== Burkholderia cenocepacia bcsB, Cyclic di-GMP-binding protein ==

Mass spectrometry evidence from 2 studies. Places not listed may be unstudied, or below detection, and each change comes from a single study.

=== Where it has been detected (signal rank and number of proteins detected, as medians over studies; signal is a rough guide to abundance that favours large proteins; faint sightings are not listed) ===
cultured cells  #1600 of 3200 (2 studies, 1500 to 1600)

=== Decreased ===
OGC deletion vs wild type, in Burkholderia cenocepacia K56-2 whole cells grown in LB: quantified only in Wild type (n=5)
pglL deletion vs wild type, in Burkholderia cenocepacia K56-2 cells: 2.1x (n=4)